**ILVBL, 2-hydroxyacyl-CoA lyase 2, Macaca fascicularis [A0A2K5USF0]**

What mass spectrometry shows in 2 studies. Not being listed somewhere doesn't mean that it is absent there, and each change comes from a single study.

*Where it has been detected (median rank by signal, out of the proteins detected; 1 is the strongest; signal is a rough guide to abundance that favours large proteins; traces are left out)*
- liver: #980 of 4300 (1 study)
- spinal cord: #2100 of 5200 (1 study)
- cerebral cortex: #2800 of 5300 (1 study)